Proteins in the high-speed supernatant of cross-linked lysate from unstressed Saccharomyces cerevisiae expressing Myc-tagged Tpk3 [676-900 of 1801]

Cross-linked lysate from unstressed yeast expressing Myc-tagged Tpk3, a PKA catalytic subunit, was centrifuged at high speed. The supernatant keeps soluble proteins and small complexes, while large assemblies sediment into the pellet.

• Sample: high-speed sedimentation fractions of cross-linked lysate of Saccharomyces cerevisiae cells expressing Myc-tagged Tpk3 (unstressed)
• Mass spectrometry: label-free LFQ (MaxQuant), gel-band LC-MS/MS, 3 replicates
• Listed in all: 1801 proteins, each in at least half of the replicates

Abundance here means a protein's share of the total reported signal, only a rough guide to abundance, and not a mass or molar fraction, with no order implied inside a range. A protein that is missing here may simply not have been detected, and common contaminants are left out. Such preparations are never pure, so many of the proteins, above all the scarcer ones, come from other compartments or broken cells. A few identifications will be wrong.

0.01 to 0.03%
{"Gene": "AAP1", "Accession": "P37898", "Description": "Alanine/arginine aminopeptidase", "Usual location": ""}
{"Gene": "ABP140", "Accession": "Q08641", "Description": "tRNA(Thr) (cytosine(32)-N(3))-methyltransferase", "Usual location": "cytoplasm and cytoskeleton"}
{"Gene": "ALG8", "Accession": "P40351", "Description": "Dolichyl pyrophosphate Glc1Man9GlcNAc2 alpha-1,3-glucosyltransferase", "Usual location": "endoplasmic reticulum"}
{"Gene": "ARC40", "Accession": "P38328", "Description": "Actin-related protein 2/3 complex subunit 1", "Usual location": "cytoplasm and cytoskeleton"}
{"Gene": "ARI1", "Accession": "P53111", "Description": "NADPH-dependent aldehyde reductase ARI1", "Usual location": "cytoplasm and nucleus"}
{"Gene": "ASP1", "Accession": "P38986", "Description": "L-asparaginase 1", "Usual location": "cytoplasm"}
{"Gene": "ATP4", "Accession": "P05626", "Description": "ATP synthase subunit 4, mitochondrial", "Usual location": "mitochondrion"}
{"Gene": "BBC1", "Accession": "P47068", "Description": "Myosin tail region-interacting protein MTI1", "Usual location": "cytoplasm and cytoskeleton"}
{"Gene": "BCP1", "Accession": "Q06338", "Description": "Protein BCP1", "Usual location": "cytoplasm and nucleus"}
{"Gene": "BNA1", "Accession": "P47096", "Description": "3-hydroxyanthranilate 3,4-dioxygenase", "Usual location": "cytoplasm and nucleus"}
{"Gene": "BRE1", "Accession": "Q07457", "Description": "E3 ubiquitin-protein ligase BRE1", "Usual location": "nucleus"}
{"Gene": "CAP2", "Accession": "P13517", "Description": "F-actin-capping protein subunit beta", "Usual location": "cytoplasm and cytoskeleton"}
{"Gene": "CDC39", "Accession": "P25655", "Description": "General negative regulator of transcription subunit 1", "Usual location": "cytoplasm and nucleus"}
{"Gene": "CHS5", "Accession": "Q12114", "Description": "Chitin biosynthesis protein CHS5", "Usual location": "Golgi"}
{"Gene": "CIC1", "Accession": "P38779", "Description": "Proteasome-interacting protein CIC1", "Usual location": "nucleus and nucleolus"}
{"Gene": "CKA2", "Accession": "P19454", "Description": "Casein kinase II subunit alpha'", "Usual location": ""}
{"Gene": "COX2", "Accession": "P00410", "Description": "Cytochrome c oxidase subunit 2", "Usual location": "mitochondrion"}
{"Gene": "CPR3", "Accession": "P25719", "Description": "Peptidyl-prolyl cis-trans isomerase C, mitochondrial", "Usual location": "mitochondrion"}
{"Gene": "CSE1", "Accession": "P33307", "Description": "Importin alpha re-exporter", "Usual location": "cytoplasm and nucleus"}
{"Gene": "CTT1", "Accession": "P06115", "Description": "Catalase T", "Usual location": "cytoplasm"}
{"Gene": "CYC8", "Accession": "P14922", "Description": "General transcriptional corepressor CYC8", "Usual location": "nucleus"}
{"Gene": "CYM1", "Accession": "P32898", "Description": "Presequence protease, mitochondrial", "Usual location": "mitochondrion"}
{"Gene": "DBP3", "Accession": "P20447", "Description": "ATP-dependent RNA helicase DBP3", "Usual location": "nucleus and nucleolus"}
{"Gene": "DEF1", "Accession": "P35732", "Description": "RNA polymerase II degradation factor 1", "Usual location": "cytoplasm and nucleus"}
{"Gene": "DIP2", "Accession": "Q12220", "Description": "U3 small nucleolar RNA-associated protein 12", "Usual location": "nucleus and nucleolus"}
{"Gene": "DPH5", "Accession": "P32469", "Description": "Diphthine methyl ester synthase", "Usual location": "cytoplasm"}
{"Gene": "DUT1", "Accession": "P33317", "Description": "Deoxyuridine 5'-triphosphate nucleotidohydrolase", "Usual location": ""}
{"Gene": "ECM14", "Accession": "P38836", "Description": "Inactive metallocarboxypeptidase ECM14", "Usual location": "vacuole and secreted"}
{"Gene": "EIS1", "Accession": "Q05050", "Description": "Eisosome protein 1", "Usual location": "cytoplasmic granule and cell membrane"}
{"Gene": "ELO2", "Accession": "P25358", "Description": "Fatty acid elongase 2", "Usual location": "endoplasmic reticulum"}
{"Gene": "ELO3", "Accession": "P40319", "Description": "Fatty acid elongase 3", "Usual location": "endoplasmic reticulum"}
{"Gene": "EMI2", "Accession": "Q04409", "Description": "Putative glucokinase-2", "Usual location": "cytoplasm"}
{"Gene": "EMP24", "Accession": "P32803", "Description": "Endosomal protein P24B", "Usual location": "endoplasmic reticulum and Golgi"}
{"Gene": "EMP70", "Accession": "P32802", "Description": "Transmembrane 9 superfamily member 1", "Usual location": "endosome membrane and vacuole"}
{"Gene": "EMW1", "Accession": "P42842", "Description": "Essential for maintenance of the cell wall protein 1", "Usual location": "cytoplasm and nucleus"}
{"Gene": "ENP1", "Accession": "P38333", "Description": "Essential nuclear protein 1", "Usual location": "cytoplasm and nucleus"}
{"Gene": "ERB1", "Accession": "Q04660", "Description": "Ribosome biogenesis protein ERB1", "Usual location": "nucleus and nucleolus"}
{"Gene": "ERG12", "Accession": "P07277", "Description": "Mevalonate kinase", "Usual location": "cytoplasm and cytosol"}
{"Gene": "ERP1", "Accession": "Q05359", "Description": "Protein ERP1", "Usual location": "endoplasmic reticulum"}
{"Gene": "ERV25", "Accession": "P54837", "Description": "Endoplasmic reticulum vesicle protein 25", "Usual location": "endoplasmic reticulum and Golgi"}
{"Gene": "ERV29", "Accession": "P53337", "Description": "ER-derived vesicles protein ERV29", "Usual location": "endoplasmic reticulum"}
{"Gene": "ETR1", "Accession": "P38071", "Description": "Enoyl-[acyl-carrier-protein] reductase, mitochondrial", "Usual location": "mitochondrion"}
{"Gene": "ETT1", "Accession": "Q08421", "Description": "Enhancer of translation termination 1", "Usual location": "nucleus"}
{"Gene": "EXG1", "Accession": "P23776", "Description": "Glucan 1,3-beta-glucosidase I/II", "Usual location": "secreted and cell wall"}
{"Gene": "FPR4", "Accession": "Q06205", "Description": "FK506-binding protein 4", "Usual location": "nucleus"}
{"Gene": "GAD1", "Accession": "Q04792", "Description": "Glutamate decarboxylase", "Usual location": ""}
{"Gene": "GAP1", "Accession": "P19145", "Description": "General amino-acid permease GAP1", "Usual location": "cell membrane and endoplasmic reticulum"}
{"Gene": "GCD2", "Accession": "P12754", "Description": "Translation initiation factor eIF2B subunit delta", "Usual location": "cytoplasm and cytosol"}
{"Gene": "GCN3", "Accession": "P14741", "Description": "Translation initiation factor eIF2B subunit alpha", "Usual location": "cytoplasm and cytosol"}
{"Gene": "GCV1", "Accession": "P48015", "Description": "Aminomethyltransferase, mitochondrial", "Usual location": "mitochondrion"}
{"Gene": "GCV2", "Accession": "P49095", "Description": "Glycine dehydrogenase (decarboxylating), mitochondrial", "Usual location": "mitochondrion"}
{"Gene": "GLO3", "Accession": "P38682", "Description": "ADP-ribosylation factor GTPase-activating protein GLO3", "Usual location": "Golgi"}
{"Gene": "GRX3", "Accession": "Q03835", "Description": "Monothiol glutaredoxin-3", "Usual location": ""}
{"Gene": "GSF2", "Accession": "Q04697", "Description": "Glucose-signaling factor 2", "Usual location": "endoplasmic reticulum"}
{"Gene": "GSY2", "Accession": "P27472", "Description": "Glycogen [starch] synthase isoform 2", "Usual location": "cytoplasm and cytosol"}
{"Gene": "HEM1", "Accession": "P09950", "Description": "5-aminolevulinate synthase, mitochondrial", "Usual location": "mitochondrion"}
{"Gene": "HEM15", "Accession": "P16622", "Description": "Ferrochelatase, mitochondrial", "Usual location": "mitochondrion"}
{"Gene": "HMG1", "Accession": "P12683", "Description": "3-hydroxy-3-methylglutaryl-coenzyme A reductase 1", "Usual location": "endoplasmic reticulum and nucleus"}
{"Gene": "HMT1", "Accession": "P38074", "Description": "Protein arginine N-methyltransferase 1", "Usual location": "nucleus"}
{"Gene": "HNT1", "Accession": "Q04344", "Description": "Adenosine 5'-monophosphoramidase HNT1", "Usual location": ""}
{"Gene": "HOG1", "Accession": "P32485", "Description": "Mitogen-activated protein kinase HOG1", "Usual location": "cytoplasm and nucleus"}
{"Gene": "HPT1", "Accession": "Q04178", "Description": "Hypoxanthine-guanine phosphoribosyltransferase", "Usual location": "cytoplasm and nucleus"}
{"Gene": "HRR25", "Accession": "P29295", "Description": "Casein kinase I homolog HRR25", "Usual location": "cytoplasm and nucleus"}
{"Gene": "IFA38", "Accession": "P38286", "Description": "Very-long-chain 3-oxoacyl-CoA reductase", "Usual location": "endoplasmic reticulum"}
{"Gene": "IKI3", "Accession": "Q06706", "Description": "Elongator complex protein 1", "Usual location": "cytoplasm and nucleus"}
{"Gene": "IMD2", "Accession": "P38697", "Description": "Inosine-5'-monophosphate dehydrogenase 2", "Usual location": "cytoplasm"}
{"Gene": "KTR1", "Accession": "P27810", "Description": "Alpha-1,2 mannosyltransferase KTR1", "Usual location": "Golgi"}
{"Gene": "LAP2", "Accession": "Q10740", "Description": "Leucine aminopeptidase 2", "Usual location": "cytoplasm and nucleus"}
{"Gene": "LAP3", "Accession": "Q01532", "Description": "Cysteine proteinase 1, mitochondrial", "Usual location": "cytoplasm and mitochondrion"}
{"Gene": "LCB2", "Accession": "P40970", "Description": "Serine palmitoyltransferase 2", "Usual location": "cytoplasm and endoplasmic reticulum"}
{"Gene": "LHP1", "Accession": "P33399", "Description": "La protein homolog", "Usual location": "nucleus"}
{"Gene": "LYS1", "Accession": "P38998", "Description": "Saccharopine dehydrogenase [NAD(+), L-lysine-forming]", "Usual location": "peroxisome"}
{"Gene": "LYS20", "Accession": "P48570", "Description": "Homocitrate synthase, cytosolic isozyme", "Usual location": "cytoplasm"}
{"Gene": "MAK21", "Accession": "Q12176", "Description": "Ribosome biogenesis protein MAK21", "Usual location": "nucleus and nucleolus"}
{"Gene": "MCA1", "Accession": "Q08601", "Description": "Metacaspase-1", "Usual location": "cytoplasm and nucleus"}
{"Gene": "MDJ1", "Accession": "P35191", "Description": "DnaJ homolog 1, mitochondrial", "Usual location": "mitochondrion"}
{"Gene": "MMF1", "Accession": "P40185", "Description": "Protein MMF1, mitochondrial", "Usual location": "mitochondrion"}
{"Gene": "MNN1", "Accession": "P39106", "Description": "Alpha-1,3-mannosyltransferase MNN1", "Usual location": "Golgi"}
{"Gene": "MNN5", "Accession": "P46982", "Description": "Alpha-1,2-mannosyltransferase MNN5", "Usual location": "Golgi"}
{"Gene": "MNN9", "Accession": "P39107", "Description": "Mannan polymerase complexes subunit MNN9", "Usual location": "endoplasmic reticulum and Golgi"}
{"Gene": "MRI1", "Accession": "Q06489", "Description": "Methylthioribose-1-phosphate isomerase", "Usual location": "cytoplasm and nucleus"}
{"Gene": "MRPL40", "Accession": "P36534", "Description": "Large ribosomal subunit protein uL24m", "Usual location": "mitochondrion"}
{"Gene": "MRPS5", "Accession": "P33759", "Description": "Small ribosomal subunit protein uS5m", "Usual location": "mitochondrion"}
{"Gene": "MYO2", "Accession": "P19524", "Description": "Myosin-2", "Usual location": "bud neck and bud tip"}
{"Gene": "NAM7", "Accession": "P30771", "Description": "ATP-dependent helicase NAM7", "Usual location": "cytoplasm"}
{"Gene": "NDI1", "Accession": "P32340", "Description": "Rotenone-insensitive NADH-ubiquinone oxidoreductase, mitochondrial", "Usual location": "mitochondrion"}
{"Gene": "NIF3", "Accession": "P53081", "Description": "NGG1-interacting factor 3", "Usual location": "mitochondrion"}
{"Gene": "NOG2", "Accession": "P53742", "Description": "Nucleolar GTP-binding protein 2", "Usual location": "nucleus and nucleolus"}
{"Gene": "NOP15", "Accession": "P53927", "Description": "Ribosome biogenesis protein 15", "Usual location": "cytoplasm and nucleus"}
{"Gene": "NSA1", "Accession": "P53136", "Description": "Ribosome biogenesis protein NSA1", "Usual location": "nucleus and nucleolus"}
{"Gene": "NTH1", "Accession": "P32356", "Description": "Cytosolic neutral trehalase", "Usual location": "cytoplasm"}
{"Gene": "NUG1", "Accession": "P40010", "Description": "Nuclear GTP-binding protein NUG1", "Usual location": "nucleus"}
{"Gene": "NUM1", "Accession": "Q00402", "Description": "Nuclear migration protein NUM1", "Usual location": "bud tip"}
{"Gene": "NUP145", "Accession": "P49687", "Description": "Nucleoporin NUP145", "Usual location": "nucleus and nuclear pore complex"}
{"Gene": "PAN5", "Accession": "P38787", "Description": "2-dehydropantoate 2-reductase", "Usual location": ""}
{"Gene": "PBP1", "Accession": "P53297", "Description": "PAB1-binding protein 1", "Usual location": "cytoplasm and nucleus"}
{"Gene": "PCT1", "Accession": "P13259", "Description": "Choline-phosphate cytidylyltransferase", "Usual location": "membrane"}
{"Gene": "PDR16", "Accession": "P53860", "Description": "Phosphatidylinositol transfer protein PDR16", "Usual location": "lipid droplet and microsome membrane"}
{"Gene": "PGM1", "Accession": "P33401", "Description": "Phosphoglucomutase 1", "Usual location": "cytoplasm"}
{"Gene": "PHB2", "Accession": "P50085", "Description": "Prohibitin-2", "Usual location": "mitochondrion"}
{"Gene": "PMR1", "Accession": "P13586", "Description": "Calcium-transporting ATPase 1", "Usual location": "Golgi"}
{"Gene": "PNO1", "Accession": "Q99216", "Description": "Pre-rRNA-processing protein PNO1", "Usual location": "cytoplasm and nucleus"}
{"Gene": "PRC1", "Accession": "P00729", "Description": "Carboxypeptidase Y", "Usual location": "vacuole"}
{"Gene": "PRE2", "Accession": "P30656", "Description": "Proteasome subunit beta type-5", "Usual location": "cytoplasm and nucleus"}
{"Gene": "PRE3", "Accession": "P38624", "Description": "Proteasome subunit beta type-1", "Usual location": "cytoplasm and nucleus"}
{"Gene": "PRE4", "Accession": "P30657", "Description": "Proteasome subunit beta type-7", "Usual location": "cytoplasm and nucleus"}
{"Gene": "PRE7", "Accession": "P23724", "Description": "Proteasome subunit beta type-6", "Usual location": "cytoplasm and nucleus"}
{"Gene": "PRE8", "Accession": "P23639", "Description": "Proteasome subunit alpha type-2", "Usual location": "cytoplasm and nucleus"}
{"Gene": "PUF6", "Accession": "Q04373", "Description": "Pumilio homology domain family member 6", "Usual location": "bud tip and nucleus"}
{"Gene": "PUS1", "Accession": "Q12211", "Description": "tRNA pseudouridine synthase 1", "Usual location": "nucleus"}
{"Gene": "PUS7", "Accession": "Q08647", "Description": "Multisubstrate pseudouridine synthase 7", "Usual location": "nucleus and cytoplasm"}
{"Gene": "QNS1", "Accession": "P38795", "Description": "Glutamine-dependent NAD(+) synthetase", "Usual location": ""}
{"Gene": "RCF2", "Accession": "P53721", "Description": "Respiratory supercomplex factor 2, mitochondrial", "Usual location": "mitochondrion"}
{"Gene": "RDI1", "Accession": "Q12434", "Description": "Rho GDP-dissociation inhibitor", "Usual location": "cytoplasm"}
{"Gene": "RET2", "Accession": "P43621", "Description": "Coatomer subunit delta", "Usual location": "cytoplasm and Golgi"}
{"Gene": "RET3", "Accession": "P53600", "Description": "Coatomer subunit zeta", "Usual location": "cytoplasm and Golgi"}
{"Gene": "RFA1", "Accession": "P22336", "Description": "Replication factor A protein 1", "Usual location": "nucleus"}
{"Gene": "RKI1", "Accession": "Q12189", "Description": "Ribose-5-phosphate isomerase", "Usual location": ""}
{"Gene": "RKR1", "Accession": "Q04781", "Description": "E3 ubiquitin-protein ligase listerin", "Usual location": "nucleus and cytoplasm"}
{"Gene": "RLP24", "Accession": "Q07915", "Description": "Ribosome biogenesis protein RLP24", "Usual location": "cytoplasm and nucleus"}
{"Gene": "RLP7", "Accession": "P40693", "Description": "Ribosome biogenesis protein RLP7", "Usual location": "nucleus and nucleolus"}
{"Gene": "RPB5", "Accession": "P20434", "Description": "DNA-directed RNA polymerases I, II, and III subunit RPABC1", "Usual location": "nucleus"}
{"Gene": "RPB8", "Accession": "P20436", "Description": "DNA-directed RNA polymerases I, II, and III subunit RPABC3", "Usual location": "nucleus"}
{"Gene": "RPF2", "Accession": "P36160", "Description": "Ribosome biogenesis protein RPF2", "Usual location": "nucleus and nucleolus"}
{"Gene": "RPL36A", "Accession": "P05745", "Description": "Large ribosomal subunit protein eL36A", "Usual location": "cytoplasm"}
{"Gene": "RRB1", "Accession": "Q04225", "Description": "Ribosome assembly protein RRB1", "Usual location": "nucleus"}
{"Gene": "RRP5", "Accession": "Q05022", "Description": "rRNA biogenesis protein RRP5", "Usual location": "nucleus and nucleolus"}
{"Gene": "RRP9", "Accession": "Q06506", "Description": "Ribosomal RNA-processing protein 9", "Usual location": "nucleus and nucleolus"}
{"Gene": "RSC8", "Accession": "P43609", "Description": "Chromatin structure-remodeling complex protein RSC8", "Usual location": "nucleus"}
{"Gene": "SEC28", "Accession": "P40509", "Description": "Coatomer subunit epsilon", "Usual location": "cytoplasm and Golgi"}
{"Gene": "SFB3", "Accession": "P38810", "Description": "SED5-binding protein 3", "Usual location": "cytoplasm and Golgi"}
{"Gene": "SGT2", "Accession": "Q12118", "Description": "Small glutamine-rich tetratricopeptide repeat-containing protein 2", "Usual location": "cytoplasm"}
{"Gene": "SLA2", "Accession": "P33338", "Description": "Protein SLA2", "Usual location": "cell membrane and cytoplasm"}
{"Gene": "SNF1", "Accession": "P06782", "Description": "Carbon catabolite-derepressing protein kinase", "Usual location": "cytoplasm and nucleus"}
{"Gene": "SNU13", "Accession": "P39990", "Description": "13 kDa ribonucleoprotein-associated protein", "Usual location": "nucleus and nucleolus"}
{"Gene": "SRP68", "Accession": "P38687", "Description": "Signal recognition particle subunit SRP68", "Usual location": "cytoplasm and nucleus"}
{"Gene": "SRP72", "Accession": "P38688", "Description": "Signal recognition particle subunit SRP72", "Usual location": "cytoplasm and endoplasmic reticulum"}
{"Gene": "SSE2", "Accession": "P32590", "Description": "Heat shock protein homolog SSE2", "Usual location": ""}
{"Gene": "SSS1", "Accession": "P35179", "Description": "Protein transport protein SSS1", "Usual location": "endoplasmic reticulum"}
{"Gene": "STE24", "Accession": "P47154", "Description": "CAAX prenyl protease 1", "Usual location": "endoplasmic reticulum"}
{"Gene": "STO1", "Accession": "P34160", "Description": "Nuclear cap-binding protein complex subunit 1", "Usual location": "nucleus and cytoplasm"}
{"Gene": "STT4", "Accession": "P37297", "Description": "Phosphatidylinositol 4-kinase STT4", "Usual location": ""}
{"Gene": "SXM1", "Accession": "Q04175", "Description": "Importin beta SMX1", "Usual location": "cytoplasm and nucleus"}
{"Gene": "TBF1", "Accession": "Q02457", "Description": "Protein TBF1", "Usual location": "nucleus and chromosome"}
{"Gene": "TIF11", "Accession": "P38912", "Description": "Eukaryotic translation initiation factor 1A", "Usual location": ""}
{"Gene": "TIM44", "Accession": "Q01852", "Description": "Mitochondrial import inner membrane translocase subunit TIM44", "Usual location": "mitochondrion"}
{"Gene": "TMA108", "Accession": "P40462", "Description": "Protein TMA108", "Usual location": "cytoplasm"}
{"Gene": "TOM40", "Accession": "P23644", "Description": "Mitochondrial import receptor subunit TOM40", "Usual location": "mitochondrion"}
{"Gene": "TPK3", "Accession": "P05986", "Description": "cAMP-dependent protein kinase type 3", "Usual location": ""}
{"Gene": "TSR1", "Accession": "Q07381", "Description": "Ribosome biogenesis protein TSR1", "Usual location": "cytoplasm and nucleus"}
{"Gene": "TVP18", "Accession": "Q04767", "Description": "Golgi apparatus membrane protein TVP18", "Usual location": "Golgi"}
{"Gene": "UGA1", "Accession": "P17649", "Description": "4-aminobutyrate aminotransferase", "Usual location": "cytoplasm"}
{"Gene": "URA4", "Accession": "P20051", "Description": "Dihydroorotase", "Usual location": ""}
{"Gene": "UTP21", "Accession": "Q06078", "Description": "U3 small nucleolar RNA-associated protein 21", "Usual location": "nucleus and nucleolus"}
{"Gene": "VPS21", "Accession": "P36017", "Description": "Vacuolar protein sorting-associated protein 21", "Usual location": "endosome membrane and mitochondrion"}
{"Gene": "VTC1", "Accession": "P40046", "Description": "Vacuolar transporter chaperone complex subunit 1", "Usual location": "vacuole and cytoplasm"}
{"Gene": "YBL036C", "Accession": "P38197", "Description": "Pyridoxal phosphate homeostasis protein", "Usual location": "cytoplasm and nucleus"}
{"Gene": "YCP4", "Accession": "P25349", "Description": "Flavoprotein-like protein YCP4", "Usual location": "cytoplasm and membrane raft"}
{"Gene": "YGR130C", "Accession": "P53278", "Description": "Uncharacterized protein YGR130C", "Usual location": ""}
{"Gene": "YIP3", "Accession": "P53633", "Description": "Prenylated Rab acceptor 1", "Usual location": "Golgi and peroxisome"}
{"Gene": "YKR018C", "Accession": "P36114", "Description": "IML2-like protein YKR018C", "Usual location": "cytoplasm and nucleus"}
{"Gene": "YNL108C", "Accession": "P53929", "Description": "Uncharacterized protein YNL108C", "Usual location": ""}
{"Gene": "YOL057W", "Accession": "Q08225", "Description": "Probable dipeptidyl peptidase 3", "Usual location": "cytoplasm"}
{"Gene": "YPT7", "Accession": "P32939", "Description": "Ypt/Rab-type GTPase YPT7", "Usual location": "late endosome and vacuole"}

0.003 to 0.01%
{"Gene": "ABF2", "Accession": "Q02486", "Protein name": "ARS-binding factor 2, mitochondrial", "Usual location": "mitochondrion and nucleus"}
{"Gene": "AIM45", "Accession": "Q12480", "Protein name": "Probable electron transfer flavoprotein subunit alpha, mitochondrial", "Usual location": "mitochondrion"}
{"Gene": "AIM9", "Accession": "P40053", "Protein name": "Altered inheritance of mitochondria protein 9, mitochondrial", "Usual location": "mitochondrion"}
{"Gene": "APL6", "Accession": "P46682", "Protein name": "AP-3 complex subunit beta", "Usual location": "Golgi and cytoplasmic vesicle"}
{"Gene": "ARD1", "Accession": "P07347", "Protein name": "N-terminal acetyltransferase A complex catalytic subunit ARD1", "Usual location": "cytoplasm"}
{"Gene": "ARF2", "Accession": "P19146", "Protein name": "ADP-ribosylation factor 2", "Usual location": "Golgi"}
{"Gene": "CDC37", "Accession": "P06101", "Protein name": "Hsp90 co-chaperone Cdc37", "Usual location": "cytoplasm"}
{"Gene": "CDC73", "Accession": "Q06697", "Protein name": "Cell division control protein 73", "Usual location": "nucleus and nucleoplasm"}
{"Gene": "CIR2", "Accession": "Q08822", "Protein name": "Probable electron transfer flavoprotein-ubiquinone oxidoreductase, mitochondrial", "Usual location": "mitochondrion"}
{"Gene": "CKB1", "Accession": "P43639", "Protein name": "Casein kinase II subunit beta", "Usual location": ""}
{"Gene": "CSR1", "Accession": "Q06705", "Protein name": "Phosphatidylinositol transfer protein CSR1", "Usual location": "cytoplasm and microsome"}
{"Gene": "CTR9", "Accession": "P89105", "Protein name": "RNA polymerase-associated protein CTR9", "Usual location": "nucleus and nucleoplasm"}
{"Gene": "DIM1", "Accession": "P41819", "Protein name": "Dimethyladenosine transferase", "Usual location": "cytoplasm and nucleus"}
{"Gene": "DRE2", "Accession": "P36152", "Protein name": "Fe-S cluster assembly protein DRE2", "Usual location": "cytoplasm and mitochondrion"}
{"Gene": "ECM33", "Accession": "P38248", "Protein name": "Cell wall protein ECM33", "Usual location": "cell membrane and secreted"}
{"Gene": "EFM5", "Accession": "P53200", "Protein name": "Protein-lysine N-methyltransferase EFM5", "Usual location": "cytoplasm"}
{"Gene": "ESS1", "Accession": "P22696", "Protein name": "Peptidyl-prolyl cis-trans isomerase ESS1", "Usual location": "cytoplasm and nucleus"}
{"Gene": "FOL2", "Accession": "P51601", "Protein name": "GTP cyclohydrolase 1", "Usual location": ""}
{"Gene": "GCD6", "Accession": "P32501", "Protein name": "Translation initiation factor eIF2B subunit epsilon", "Usual location": "cytoplasm and cytosol"}
{"Gene": "GDA1", "Accession": "P32621", "Protein name": "Guanosine-diphosphatase", "Usual location": "Golgi"}
{"Gene": "GRE2", "Accession": "Q12068", "Protein name": "NADPH-dependent methylglyoxal reductase GRE2", "Usual location": "cytoplasm and nucleus"}
{"Gene": "HEK2", "Accession": "P38199", "Protein name": "Heterogeneous nuclear rnp K-like protein 2", "Usual location": "cytoplasm and p-body"}
{"Gene": "HEM4", "Accession": "P06174", "Protein name": "Uroporphyrinogen-III synthase", "Usual location": ""}
{"Gene": "HIS5", "Accession": "P07172", "Protein name": "Histidinol-phosphate aminotransferase", "Usual location": ""}
{"Gene": "HRP1", "Accession": "Q99383", "Protein name": "Nuclear polyadenylated RNA-binding protein 4", "Usual location": "cytoplasm and nucleus"}
{"Gene": "KAP104", "Accession": "P38217", "Protein name": "Importin subunit beta-2", "Usual location": "cytoplasm and nucleus"}
{"Gene": "LEU9", "Accession": "Q12166", "Protein name": "2-isopropylmalate synthase 2, mitochondrial", "Usual location": "mitochondrion"}
{"Gene": "LSB3/YSC84", "Accession": "P43603", "Protein name": "LAS seventeen-binding protein 3", "Usual location": "cytoplasm"}
{"Gene": "LSG1", "Accession": "P53145", "Protein name": "Large subunit GTPase 1", "Usual location": "cytoplasm"}
{"Gene": "MAS1", "Accession": "P10507", "Protein name": "Mitochondrial-processing peptidase subunit beta", "Usual location": "mitochondrion"}
{"Gene": "MCM6", "Accession": "P53091", "Protein name": "DNA replication licensing factor MCM6", "Usual location": "nucleus"}
{"Gene": "MSC7", "Accession": "P38694", "Protein name": "Putative aldehyde dehydrogenase-like protein YHR039C", "Usual location": "endoplasmic reticulum"}
{"Gene": "NFS1", "Accession": "P25374", "Protein name": "Cysteine desulfurase, mitochondrial", "Usual location": "mitochondrion"}
{"Gene": "NOB1", "Accession": "Q08444", "Protein name": "20S-pre-rRNA D-site endonuclease NOB1", "Usual location": "cytoplasm and nucleus"}
{"Gene": "NUP82", "Accession": "P40368", "Protein name": "Nucleoporin NUP82", "Usual location": "nucleus and nuclear pore complex"}
{"Gene": "OAC1", "Accession": "P32332", "Protein name": "Mitochondrial oxaloacetate transport protein", "Usual location": "mitochondrion"}
{"Gene": "PHO13", "Accession": "P19881", "Protein name": "4-nitrophenylphosphatase", "Usual location": ""}
{"Gene": "PIC2", "Accession": "P40035", "Protein name": "Mitochondrial phosphate carrier protein 2", "Usual location": "mitochondrion"}
{"Gene": "PNP1", "Accession": "Q05788", "Protein name": "Purine nucleoside phosphorylase", "Usual location": ""}
{"Gene": "PRE10", "Accession": "P21242", "Protein name": "Probable proteasome subunit alpha type-7", "Usual location": "cytoplasm and nucleus"}
{"Gene": "PSE1", "Accession": "P32337", "Protein name": "Importin subunit beta-3", "Usual location": "cytoplasm and nucleus"}
{"Gene": "PYC1", "Accession": "P11154", "Protein name": "Pyruvate carboxylase 1", "Usual location": "cytoplasm"}
{"Gene": "RBG2", "Accession": "P53295", "Protein name": "Ribosome-interacting GTPase 2", "Usual location": "cytoplasm"}
{"Gene": "RET1", "Accession": "P22276", "Protein name": "DNA-directed RNA polymerase III subunit RPC2", "Usual location": "nucleus"}
{"Gene": "RFC5", "Accession": "P38251", "Protein name": "Replication factor C subunit 5", "Usual location": "nucleus"}
{"Gene": "RIB3", "Accession": "Q99258", "Protein name": "3,4-dihydroxy-2-butanone 4-phosphate synthase", "Usual location": "cytoplasm and nucleus"}
{"Gene": "SEY1", "Accession": "Q99287", "Protein name": "Protein SEY1", "Usual location": "endoplasmic reticulum"}
{"Gene": "SPE1", "Accession": "P08432", "Protein name": "Ornithine decarboxylase", "Usual location": "cytoplasm"}
{"Gene": "SQT1", "Accession": "P35184", "Protein name": "Ribosome assembly protein SQT1", "Usual location": ""}
{"Gene": "SSF1", "Accession": "P38789", "Protein name": "Ribosome biogenesis protein SSF1", "Usual location": "nucleus and nucleolus"}
{"Gene": "TMA46", "Accession": "Q12000", "Protein name": "Translation machinery-associated protein 46", "Usual location": "cytoplasm"}
{"Gene": "TPS3", "Accession": "P38426", "Protein name": "Trehalose synthase complex regulatory subunit TPS3", "Usual location": "cytoplasm"}
{"Gene": "TY2B-C/TY2B-LR1", "Accession": "P25384", "Protein name": "Transposon Ty2-C Gag-Pol polyprotein", "Usual location": "cytoplasm and nucleus"}
{"Gene": "UBP1", "Accession": "P25037", "Protein name": "Ubiquitin carboxyl-terminal hydrolase 1", "Usual location": ""}
{"Gene": "UTP7", "Accession": "P40055", "Protein name": "U3 small nucleolar RNA-associated protein 7", "Usual location": "nucleus and nucleolus"}
{"Gene": "VTC2", "Accession": "P43585", "Protein name": "Vacuolar transporter chaperone complex subunit 2", "Usual location": "vacuole and cytoplasm"}
{"Gene": "WBP1", "Accession": "P33767", "Protein name": "Dolichyl-diphosphooligosaccharide--protein glycosyltransferase subunit WBP1", "Usual location": "endoplasmic reticulum"}
{"Gene": "YIP4", "Accession": "P53093", "Protein name": "Protein YIP4", "Usual location": "Golgi"}
{"Gene": "YOL098C", "Accession": "Q12496", "Protein name": "Uncharacterized protein YOL098C", "Usual location": ""}
{"Gene": "YPR148C", "Accession": "Q06523", "Protein name": "Uncharacterized protein YPR148C", "Usual location": "cytoplasm"}
{"Gene": "ZPR1", "Accession": "P53303", "Protein name": "Zinc finger chaperone ZPR1", "Usual location": "cytoplasm and nucleus"}